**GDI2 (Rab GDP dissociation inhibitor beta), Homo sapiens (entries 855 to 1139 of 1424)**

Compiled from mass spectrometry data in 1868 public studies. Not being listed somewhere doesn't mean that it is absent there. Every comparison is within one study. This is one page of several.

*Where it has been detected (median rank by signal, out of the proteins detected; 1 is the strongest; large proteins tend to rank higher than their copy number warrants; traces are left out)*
* hair shaft: no. 170 of 440 (2 studies, 110 to 220)
* SNU-423 cells: no. 660 of 6600 (1 study)
* breast cell lines: no. 390 of 2300 (1 study)
* H1792 cells: no. 440 of 2900 (1 study)
* occipital artery: no. 530 of 4200 (1 study)
* H1975 cells: no. 450 of 3000 (1 study)
* D283 Med cells: no. 800 of 9600 (1 study)
* thyroid: no. 360 of 1900 (3 studies, 250 to 480)
* HMC3 cells: no. 740 of 8100 (2 studies, 260 to 1200)
* surgical drain fluid: no. 340 of 1700 (1 study)
* cultured breast cell line: no. 700 of 6900 (1 study)
* type 1 skeletal muscle fibers: no. 370 of 1900 (1 study)
* glioblastoma stem cells: no. 470 of 2900 (2 studies, 170 to 760)
* HFE145 cells: no. 420 of 2400 (1 study)
* astrocytes (Homo sapiens with Severe acute respiratory syndrome coronavirus 2): no. 650 of 5600 (1 study)
* drain fluid: no. 340 of 1500 (1 study)
* heart left ventricle: no. 490 of 3100 (5 studies, 210 to 720)
* Huh7 cells (Homo sapiens with Poliovirus): no. 370 of 1800 (1 study)
* abdominal aorta: no. 220 of 600 (1 study)
* liver spheroids: no. 560 of 3700 (2 studies, 390 to 720)
* heart: no. 480 of 2800 (5 studies, 400 to 630)
* bile duct: no. 490 of 2800 (2 studies, 370 to 610)
* cardiac microtissue: no. 530 of 3300 (1 study)
* pelvis bone marrow: no. 690 of 5500 (1 study)
* melanoma tumor: no. 500 of 2700 (1 study)
* maternal-fetal contact region: no. 340 of 1200 (1 study)
* MDA-MB-435 cells: no. 440 of 2000 (1 study)
* cartilage: no. 250 of 620 (1 study)
* mammary xenograft tumor (Homo sapiens with Mus musculus): no. 910 of 8100 (1 study)
* lung airway cells: no. 390 of 1500 (1 study)
* brain parenchyma: no. 240 of 570 (1 study)
* cerebral arteries: no. 210 of 430 (1 study)
* kidney stone: no. 210 of 400 (1 study)
* H1944 cells: no. 550 of 2700 (1 study)
* differentiated SH-SY5Y cells: no. 390 of 1300 (1 study)
* prostate tumor orthograft (Homo sapiens with Mus musculus): no. 580 of 3000 (1 study)
* skull bone marrow: no. 710 of 4300 (1 study)
* astrocytes (Homo sapiens with Human immunodeficiency virus 1 with Severe acute respiratory syndrome coronavirus 2): no. 810 of 5600 (1 study)
* cultured adipocytes: no. 850 of 6000 (1 study)
* motor cortex: no. 610 of 3000 (1 study)
* brain capillary: no. 220 of 390 (1 study)
* amniotic fluid cells: no. 480 of 1800 (3 studies, 330 to 680)
* dental plaque (microbial community with Homo sapiens): no. 560 of 2500 (1 study)
* right atrial appendage: no. 720 of 3900 (1 study)
* skin dermal-epidermal junction: no. 360 of 920 (1 study)
* CHP-212 cells: no. 530 of 1900 (1 study)
* iPSC-derived skeletal muscle cells: no. 420 of 1200 (1 study)
* inner annulus fibrosus: no. 380 of 970 (1 study)
* CuFi-5 cells: no. 760 of 3700 (1 study)
* vertebral bone: no. 240 of 360 (1 study)
* articular cartilage: no. 320 of 630 (3 studies, 310 to 560)
* iPSC-derived cardioids: no. 860 of 4600 (1 study)
* MCF7-TR cells: no. 460 of 1300 (1 study)
* Huh7 cells (Homo sapiens with Dengue virus): no. 550 of 1800 (1 study)
* dental pulp: no. 390 of 870 (1 study)
* chorionic villi: no. 460 of 1100 (2 studies, 210 to 710)
* coronary artery: no. 400 of 880 (1 study)
* Purkinje cells: no. 800 of 3400 (1 study)
* NUGC-4 cells: no. 660 of 2300 (1 study)
* nucleus pulposus: no. 400 of 830 (1 study)
* BPH1 cells: no. 560 of 1600 (1 study)
* NCM460 cells: no. 530 of 1300 (1 study)
* endometrial organoids: no. 470 of 1100 (1 study)
* urine: no. 600 of 1700 (8 studies, middle half 330 to 840)
* Hep3B2.1-7 cells: no. 1200 of 6600 (1 study)
* HCT-15 cells: no. 1100 of 5900 (2 studies, 470 to 1800)
* vitreous humor: no. 370 of 640 (3 studies, 330 to 410)
* MKN45 cells: no. 740 of 2400 (1 study)
* gingival epithelial cells: no. 510 of 1100 (1 study)
* LN-18 cells: no. 720 of 2300 (1 study)
* embryo: no. 540 of 1200 (1 study)
* NP/inner annulus fibrosus: no. 490 of 990 (1 study)
* HEK293T cells (Homo sapiens with Human immunodeficiency virus 2): no. 440 of 820 (1 study)
* blood plasma: no. 550 of 1100 (2 studies, 480 to 630)
* cerebrospinal fluid: no. 490 of 870 (5 studies, 270 to 770)
* PEO1 cells: no. 1300 of 6300 (1 study)
* HEK293T cells (Homo sapiens with Human immunodeficiency virus 1): no. 490 of 800 (1 study)
* intestine: no. 850 of 2400 (2 studies, 530 to 1200)
* vertebra bone marrow: no. 1300 of 5400 (1 study)
* OV231 cells: no. 1500 of 7200 (1 study)
* follicular fluid: no. 570 of 980 (1 study)
* aqueous humor: no. 570 of 940 (4 studies, 400 to 740)
* HBLAK cells: no. 920 of 2400 (1 study)
* CHME3 cells: no. 1400 of 3800 (1 study)
* N/TERT-1 keratinocytes: no. 1900 of 6900 (1 study)
* OMM2.3 cells: no. 1400 of 3300 (1 study)
* SCC-25 cells: no. 1400 of 3300 (1 study)
* HSC-6 cells: no. 1500 of 3200 (1 study)
* intracellular in epithelial cells (Pseudomonas aeruginosa with Homo sapiens): no. 1800 of 4200 (1 study)

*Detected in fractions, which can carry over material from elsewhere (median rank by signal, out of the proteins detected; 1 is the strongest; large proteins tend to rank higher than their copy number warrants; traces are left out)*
* LS1034 cells, culture medium: no. 21 of 5700 (1 study)
* spinal microtissues, culture medium: no. 14 of 830 (1 study)
* RKO cells, culture medium: no. 23 of 2200 (1 study)
* JEG-3 cells, extracellular vesicles (Homo sapiens with Zika virus): no. 33 of 1600 (1 study)
* glioblastoma cells, culture medium: no. 40 of 2300 (2 studies, 38 to 42)
* brain microvascular endothelial cells, culture medium: no. 36 of 1700 (1 study)
* HUVEC, culture medium: no. 49 of 3100 (1 study)
* iPSC-derived motor neurons, synaptosomes: no. 56 of 3300 (1 study)
* seminal plasma, extracellular vesicles: no. 48 of 2200 (1 study)
* SW480 cells, culture medium: no. 62 of 3700 (2 studies, 55 to 69)
* H1703 cells, culture medium: no. 34 of 1100 (1 study)
* N/TERT keratinocytes, culture medium: no. 28 of 740 (1 study)
* DiFi cells, supermeres: no. 34 of 1100 (2 studies, 19 to 49)
* engineered vascular tissue, soluble extract: no. 99 of 8100 (1 study)
* MIA PaCa-2 cells, soluble fraction: no. 49 of 2000 (1 study)
* MDA-MB-468 cells, culture medium: no. 55 of 2400 (1 study)
* HEK293 cells, cytosol: no. 52 of 2200 (2 studies, 49 to 56)
* Huh7 cells, culture medium: no. 43 of 1400 (1 study)
* LoVo cells, culture medium: no. 53 of 2100 (1 study)
* fibroblasts, cytosol (Homo sapiens with Murine respirovirus): no. 89 of 5900 (1 study)
* U937 cells, culture medium: no. 55 of 2100 (1 study)
* blood, depleted of abundant proteins: no. 33 of 710 (1 study)
* fibroblasts, cytosol: no. 100 of 6100 (1 study)
* induced pluripotent stem cells, culture medium: no. 52 of 1600 (1 study)
* MDA-MB-231 cells, sheddome supernatant: no. 60 of 2100 (1 study)
* retina, lysis buffer extract: no. 88 of 4400 (1 study)
* MCF-7 cells, culture medium: no. 32 of 580 (1 study)
* HPDE cells, culture medium: no. 59 of 2000 (1 study)
* iPSC-derived astrocytes, extracellular vesicles: no. 81 of 3600 (1 study)
* pancreatic ductal adenocarcinoma cells, secretome: no. 77 of 3100 (1 study)
* spinal cord, synaptoneurosomes: no. 110 of 5500 (1 study)
* MDA-MB-231 cells, exosomes: no. 33 of 530 (1 study)
* HT-29 cells, culture medium: no. 67 of 2200 (1 study)
* SupT1 cells, virions (Homo sapiens with Human immunodeficiency virus 1): no. 28 of 370 (1 study)
* H522 cells, culture medium: no. 52 of 1300 (1 study)
* Man-13 embryonic stem cells, culture medium: no. 71 of 2300 (1 study)
* 3D bone model, culture medium: no. 71 of 2300 (1 study)
* THP-1 cells, culture medium: no. 69 of 2000 (1 study)
* brain white matter, myelin: no. 110 of 4600 (1 study)
* engineered vascular tissue, ECM-enriched extract (guanidine): no. 140 of 7800 (1 study)
* MDA-MB-231 cells, cytosol: no. 110 of 4200 (1 study)
* A431 cells, culture medium: no. 56 of 1100 (1 study)
* MIA PaCa-2 cells, culture medium: no. 88 of 2600 (2 studies, 79 to 96)
* iPSC-derived astrocytes, extracellular vesicles (Homo sapiens with JC polyomavirus): no. 110 of 3600 (1 study)
* trophectoderm stem cells, extracellular vesicles: no. 84 of 2300 (1 study)
* endometrial stromal cells, culture medium: no. 44 of 620 (1 study)
* SW480 cells, extracellular vesicles: no. 73 of 1600 (2 studies, 65 to 81)
* H2228 cells, culture medium: no. 67 of 1300 (1 study)
* SUIT-2 cells, culture medium: no. 83 of 1900 (1 study)
* neutrophils, cytosol: no. 60 of 980 (2 studies, 52 to 69)
* MDA-MB-231 cells, culture medium: no. 94 of 2300 (4 studies, 63 to 170)
* HEK293 cells, soluble fraction: no. 130 of 4300 (1 study)
* Caco-2 cells, culture medium: no. 90 of 2100 (2 studies, 82 to 98)
* H1975 cells, culture medium: no. 70 of 1200 (1 study)
* breast cancer cell lines, culture medium: no. 78 of 1500 (1 study)
* MOLM-14 cells, extracellular vesicles: no. 110 of 2800 (1 study)
* JEG-3 cells, extracellular vesicles: no. 84 of 1600 (1 study)
* pancreatic stellate cells, culture medium: no. 96 of 2100 (1 study)
* BEAS-2B cells, cytoplasm: no. 130 of 3800 (1 study)
* HaCaT cells, culture medium: no. 71 of 1100 (3 studies, 29 to 170)
* WI-26 fibroblasts, culture medium: no. 95 of 2000 (1 study)
* HEK293F cells, cytoplasm: no. 160 of 5700 (1 study)
* skin, cellular extract: no. 83 of 1500 (1 study)
* cancer-associated myofibroblasts, culture medium: no. 69 of 1000 (1 study)
* kidney organoids, cellular fraction: no. 140 of 4100 (1 study)
* KM12L4a cells, culture medium: no. 120 of 2700 (1 study)
* COLO 205 cells, culture medium: no. 100 of 2200 (1 study)
* activated naive B cells, cytoplasm: no. 53 of 560 (1 study)
* gastric mucus, mucus: no. 71 of 970 (1 study)
* nasal epithelial cells, mucus: no. 140 of 4000 (1 study)
* blood vessel organoids, secretome: no. 53 of 510 (1 study)
* HPDE H6c7 cells, culture medium: no. 54 of 510 (1 study)
* amniotic epithelial cells, culture medium: no. 72 of 890 (1 study)
* HT-29 cells, extracellular vesicles: no. 120 of 2300 (1 study)
* dental pulp stem cells, culture medium: no. 120 of 2300 (1 study)
* HCT116 cells, culture medium: no. 120 of 2400 (2 studies, 89 to 150)
* HNSCC cell lines, culture medium: no. 140 of 3000 (1 study)
* AsPC-1 cells, culture medium: no. 91 of 1300 (1 study)
* PANC-1 cells, culture medium: no. 120 of 2200 (2 studies, 100 to 130)
* vascular smooth muscle cells, extracellular vesicles: no. 160 of 3900 (1 study)
* HEK293F cells, cytosol: no. 140 of 2900 (1 study)
* H1650 cells, culture medium: no. 69 of 730 (1 study)
* COLO 205 cells, extracellular vesicles: no. 120 of 2100 (1 study)
* regulatory T cells, extracellular vesicles: no. 75 of 840 (1 study)
* bone marrow mesenchymal stromal cells, culture medium: no. 110 of 1900 (1 study)
* SK-MEL-147 cells, extracellular vesicles: no. 58 of 500 (1 study)
* CD4+ T cells, extracellular vesicles: no. 83 of 1000 (1 study)
* bronchial epithelial cells, mucus: no. 170 of 4000 (1 study)
* brain, extracellular vesicles: no. 130 of 2400 (2 studies, 120 to 140)
* MEG-01 cells, secretome: no. 130 of 2300 (1 study)
* MT-2 cells, extracellular vesicles (Homo sapiens with human T-lymphotropic virus 1): no. 65 of 570 (1 study)
* HepG2 cells, culture medium: no. 92 of 1100 (1 study)
* Caco-2 cells, extracellular vesicles: no. 110 of 1700 (1 study)
* stem cells from human exfoliated deciduous teeth, culture medium: no. 130 of 2100 (1 study)
* hippocampus, lysis buffer extract: no. 180 of 4300 (1 study)
* lung microvascular endothelial cells, culture medium: no. 48 of 300 (1 study)
* T cells, extracellular vesicles: no. 66 of 560 (1 study)
* myotubes, culture medium: no. 140 of 2500 (1 study)
* SW1573 cells, culture medium: no. 88 of 970 (1 study)
* glioma cells, extracellular vesicles: no. 89 of 980 (1 study)
* cerebral cortex, synaptoneurosomes: no. 210 of 5400 (1 study)
* C-33 A cells, cytoplasm: no. 140 of 2300 (1 study)
* bronchoalveolar lavage fluid, depleted of abundant proteins: no. 100 of 1200 (2 studies, 86 to 110)
* neuroblastoma tumoroids, culture medium: no. 100 of 1200 (1 study)
* HIPEC cells, extracellular vesicles: no. 140 of 2200 (1 study)
* fetal cortex cerebroids, cellular CHAPS-soluble fraction: no. 150 of 2700 (1 study)
* HIPEC cells, extracellular vesicles (Homo sapiens with Human betaherpesvirus 5): no. 140 of 2300 (1 study)
* leukocyte- and platelet-rich fibrin, culture medium: no. 90 of 900 (1 study)
* HEK293 cells, culture medium: no. 130 of 1900 (2 studies, 55 to 210)
* adipocytes, culture medium: no. 120 of 1600 (1 study)
* THP-1 macrophages, culture medium: no. 100 of 1100 (2 studies, 86 to 120)
* C91/PL cells, virions (Homo sapiens with Human T-lymphotropic virus 1): no. 140 of 2100 (1 study)
* SiHa cells, cytoplasm: no. 150 of 2200 (1 study)
* naive pluripotent stem cells, chromatin: no. 240 of 5600 (1 study)
* dermis, salt-extractable matrix: no. 81 of 640 (1 study)
* HCC4006 cells, culture medium: no. 94 of 850 (1 study)
* pancreatic cancer cell lines, culture medium: no. 180 of 2900 (2 studies, 150 to 200)
* MDA-MB-231 cells, extracellular vesicles: no. 120 of 1500 (8 studies, middle half 97 to 240)
* DOK cells, migrasomes: no. 160 of 2300 (1 study)
* amniotic mesenchymal stem cells, culture medium: no. 100 of 970 (1 study)
* dermal fibroblasts, culture medium: no. 130 of 1500 (2 studies, 99 to 150)
* monocyte-derived macrophages, culture medium: no. 100 of 930 (1 study)
* LN-308 cells, culture medium: no. 110 of 1100 (1 study)
* mesenchymal stem cells, culture medium: no. 100 of 950 (1 study)
* LoVo cells, extracellular vesicles: no. 150 of 2000 (1 study)
* BEAS-2B cells, nucleus: no. 200 of 3600 (1 study)
* OE21 cells, culture medium: no. 120 of 1200 (1 study)
* PC-3 cells, extracellular vesicles: no. 160 of 2300 (2 studies, 140 to 180)
* H1299 cells, extracellular vesicles: no. 86 of 640 (1 study)
* placenta, culture medium: no. 65 of 360 (1 study)
* hemodialysis filter membrane eluate, eluate: no. 110 of 1000 (1 study)
* HUVEC, extracellular vesicles (Homo sapiens with Zika virus): no. 89 of 660 (1 study)
* angular gyrus, Sarkosyl-soluble fraction: no. 220 of 4000 (1 study)
* lung cancer cell lines, culture medium: no. 220 of 4100 (1 study)
* A549 cells, culture medium: no. 190 of 2900 (2 studies, 140 to 230)
* LAPC-4 cells, extracellular vesicles: no. 260 of 5600 (1 study)
* HS-5 cells, culture medium: no. 150 of 1900 (1 study)
* brain, total lysate: no. 120 of 1100 (1 study)
* Brodmann area 39 cortex, sarkosyl-insoluble fraction: no. 120 of 1200 (1 study)
* HCT116 cells, cytoplasm: no. 200 of 3000 (2 studies, 60 to 330)
* HEK293T cells, culture medium: no. 140 of 1600 (1 study)
* retina, RIPA buffer extract: no. 240 of 4600 (1 study)
* NBL-S cells, plasma membrane: no. 250 of 4800 (1 study)
* white matter, extracellular vesicles: no. 220 of 3500 (1 study)
* colorectal cancer cell lines, culture medium: no. 240 of 4100 (1 study)
* LN-18 cells, culture medium: no. 85 of 510 (1 study)
* NLF cells, plasma membrane: no. 250 of 4300 (1 study)
* pancreatic cancer cells, culture medium: no. 140 of 1300 (1 study)
* tumoroids, culture medium: no. 100 of 760 (1 study)
* K562 cells, NP-40-soluble fraction: no. 280 of 5400 (1 study)
* adipose-derived mesenchymal stromal cells, culture medium: no. 110 of 880 (3 studies, 70 to 150)
* MCF7 cells, extracellular vesicles: no. 170 of 2000 (4 studies, 89 to 370)
* amniotic fluid, extracellular vesicles: no. 230 of 3400 (3 studies, 150 to 280)
* MCF10A cells, extracellular vesicles: no. 110 of 820 (4 studies, 87 to 120)
* lung, soluble fraction: no. 190 of 2300 (1 study)
* apoptotic bodies, extracellular vesicles: no. 190 of 2200 (1 study)
* skin, amyloid fibril extract: no. 170 of 1900 (1 study)
* Expi293F cells, extracellular vesicles: no. 210 of 2900 (1 study)
* T98G cells, culture medium: no. 85 of 450 (1 study)
* PANC-1 cells, extracellular vesicles: no. 200 of 2500 (1 study)
* pancreatic cancer stem cells, culture medium: no. 150 of 1400 (1 study)
* Jurkat cells, extracellular vesicles: no. 260 of 4100 (2 studies, 80 to 440)
* A3.01 cells, extracellular vesicles: no. 110 of 770 (1 study)
* dermal fibroblasts, microfibrils: no. 67 of 270 (1 study)
* appendix, lysosome-enriched fraction: no. 190 of 2100 (1 study)
* ASC52telo cells, extracellular vesicles: no. 250 of 3700 (1 study)
* BJ fibroblasts, protein aggregates: no. 160 of 1500 (1 study)
* foreskin fibroblasts, cytoplasm: no. 320 of 5900 (1 study)
* LNCaP cells, extracellular vesicles: no. 260 of 3800 (1 study)
* placental mesenchymal stromal cells, extracellular vesicles: no. 120 of 880 (1 study)
* fibroblasts, culture medium: no. 130 of 970 (2 studies, 120 to 140)
* spinal cord, insoluble fraction: no. 110 of 690 (1 study)
* keratinocytes, culture medium: no. 160 of 1400 (2 studies, 130 to 190)
* HEK293T cells, FUS droplets: no. 210 of 2400 (1 study)
* platelets, secretome: no. 190 of 1900 (1 study)
* mesenchymal stromal cells, extracellular vesicles: no. 200 of 2200 (1 study)
* circulating angiogenic cells, culture medium: no. 140 of 1100 (1 study)
* SH-SY5Y cells, mitochondria: no. 240 of 3000 (1 study)
* pancreatic cells, culture medium: no. 85 of 370 (1 study)
* adipose-derived stem cells, culture medium: no. 120 of 700 (1 study)
* hTERT-RPE1 cells, culture medium: no. 100 of 540 (1 study)
* IMR-90 cells, soluble fraction: no. 380 of 7100 (1 study)
* kidney machine perfusate, depleted of abundant proteins: no. 110 of 600 (1 study)
* retina, extracellular vesicles: no. 160 of 1300 (1 study)
* H3255 cells, culture medium: no. 130 of 840 (1 study)
* aorta, heparin cation exchange peak: no. 200 of 1900 (1 study)
* MHCC97L cells, culture medium: no. 150 of 1100 (1 study)
* KG-1a cells, SMA-resistant membranes: no. 240 of 2700 (1 study)
* HCT116 cells, extracellular vesicles: no. 170 of 1200 (2 studies, 130 to 200)
* CD8+ T cells, extracellular vesicles: no. 110 of 580 (1 study)
* Huh7 cells, cytoplasm: no. 360 of 5700 (1 study)
* NB-EBC1 cells, plasma membrane: no. 340 of 5000 (1 study)
* neutrophils, neutrophil extracellular traps: no. 120 of 640 (1 study)
* MDS-L cells, nucleus: no. 240 of 2400 (1 study)
* natural killer cells, extracellular vesicles: no. 130 of 700 (1 study)
* ARPE-19 cells, extracellular vesicles: no. 200 of 1700 (1 study)